TG 12:0_18:2_20:4

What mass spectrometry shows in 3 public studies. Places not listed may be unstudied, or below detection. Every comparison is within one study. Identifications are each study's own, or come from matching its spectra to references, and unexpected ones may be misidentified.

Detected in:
- blood (Homo sapiens) — 1 study
- liver (Mus musculus) — 1 study
- retina (Mus musculus) — 1 study

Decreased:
- Fads2 knockout vs wild type [liver of 8-10 week old male C57BL/6J mice]: 2-fold (n=3)